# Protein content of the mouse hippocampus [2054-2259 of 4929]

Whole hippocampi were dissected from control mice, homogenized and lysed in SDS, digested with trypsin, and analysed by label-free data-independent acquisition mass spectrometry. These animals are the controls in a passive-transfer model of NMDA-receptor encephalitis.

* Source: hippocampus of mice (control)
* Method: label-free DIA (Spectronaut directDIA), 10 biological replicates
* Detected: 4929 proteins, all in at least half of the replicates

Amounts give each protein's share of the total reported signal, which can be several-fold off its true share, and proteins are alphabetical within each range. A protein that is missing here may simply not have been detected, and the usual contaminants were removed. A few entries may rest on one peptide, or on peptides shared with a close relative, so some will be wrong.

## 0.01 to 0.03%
* Abcb7
* Abcd3
* Abhd14b
* Ablim1
* Acp6
* Actr1a
* Adam22
* Adcy9
* Adgrb3
* Agfg2
* Ahsg
* Ajm1
* Aldh1a1
* Anxa2
* Arfip2
* Arhgef7
* Asphd2
* Astn1
* Atad1
* Atg4b
* B2m
* Babam2
* Bad
* Bag2
* Bag4
* Bag5
* Bax
* Baz1b
* Bmerb1
* Brsk2
* C1qtnf4
* Cacnb3
* Camsap3
* Capn2
* Capn5
* Cask
* Cbx5
* Ccdc177
* Chmp5
* Chrm1
* Ciapin1
* Clip2
* Clmn
* Clstn1
* Cmas
* Cplx1
* Cryz
* Cse1l
* Cuedc2
* Cul1
* Cygb
* Dagla
* Ddx6
* Dgkb
* Dguok
* Dhrs7b
* Dlgap3
* Dnal1
* Dpp3
* Dtna
* Dtx3
* Eif3b
* Eif4b
* Eif4g2
* Emc2
* Emc7
* Ephx1
* Ephx2
* Erlin1
* Fah
* Frrs1l
* Fxn
* Gak
* Get4
* Gga3
* Gnai3
* GOLGA7B
* Gys1
* Hcn2
* Hdlbp
* Hid1
* Hint3
* Hmgcs1
* Hpx
* Inpp4a
* Iqsec2
* Iscu
* Itfg1
* Kcnc1
* Kcnj10
* Kif1a
* Kif5b
* Lamb2
* Lsm8
* Lyst
* M6pr
* Map2k2
* Mapk10
* Mark2
* Mars1
* Mbp
* Mccc2
* Mettl26
* Mgst3
* Micu3
* Mob4
* Mrpl13
* Mrpl21
* Mrps21
* Mrps5
* Msrb2
* Mtmr2
* Naa15
* Nbea
* Nckipsd
* Necab1
* Nedd4l
* Nfs1
* Nrxn1
* Nt5m
* Nudt9
* Padi2
* Pafah1b3
* Pbdc1
* Pde1a
* Pin4
* Pip4k2c
* Pitpnm1
* Pitpnm2
* Pkp4
* Plcxd3
* Pld3
* Pmch
* Ppfia2
* Ppih
* Ppp2r2a
* Ppp4c
* Ppp6c
* Prep
* Prune1
* Psmd7
* Pspc1
* Ptges2
* Ptrh2
* Q9CPS8 (Small membrane A-kinase anchor protein)
* Qki
* Rab33a
* Rab4b
* Rabgap1
* Rac2
* Ranbp9
* Rbm39
* Ric8a
* Ryr2
* Scarb2
* Scn8a
* Sdc3
* Sdhaf2
* Sdhc
* Selenbp1
* Sf1
* Sh3gl3
* Sidt1
* Slc25a18
* Slc25a20
* Slc25a46
* Slc25a51
* Slc30a9
* Slc4a8
* Snap29
* Snph
* Snx2
* Snx4
* Sparc
* Srrm2
* Srrt
* Stx16
* Taco1
* Tagln2
* Tbck
* Tcp11l1
* Tecpr1
* Tecr
* Tfrc
* Timm8b
* Tle5
* Tmem11
* Tmem126a
* Tmod1
* Tnfaip8l3
* Top1
* Tra2b
* Trappc2l
* Tspan9
* Ttc1
* Txndc15
* Uba3
* Ufd1
* Upf1
* Uso1
* Usp14
* Usp7
* Vps36
* Vps4a
* Wdr44
* Zdhhc5